# tRNA 2-selenouridine synthase (selU) in Pseudomonas aeruginosa

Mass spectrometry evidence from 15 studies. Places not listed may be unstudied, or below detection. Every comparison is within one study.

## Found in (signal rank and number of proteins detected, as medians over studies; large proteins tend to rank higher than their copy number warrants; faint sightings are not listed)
* cultured cells (Pseudomonas aeruginosa with Pseudomonas phage WCHPA-P1)	#760 of 3400 (1 study)
* cultured cells (Pseudomonas aeruginosa with Pseudomonas phage phiKZ)	#990 of 3000 (2 studies, 920 to 1100)
* cultured cells	#1600 of 2800 (12 studies, middle half 1200 to 1800)

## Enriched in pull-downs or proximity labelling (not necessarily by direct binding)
* heme probe IW02 vs DMSO, in probe-labelled, biotin-enriched proteins from Pseudomonas aeruginosa PAO1 cells: 4.1-fold (n=4)
* heme probe IW28 vs DMSO, in probe-labelled, biotin-enriched proteins from Pseudomonas aeruginosa PAO1 cells: 3.6-fold (n=4)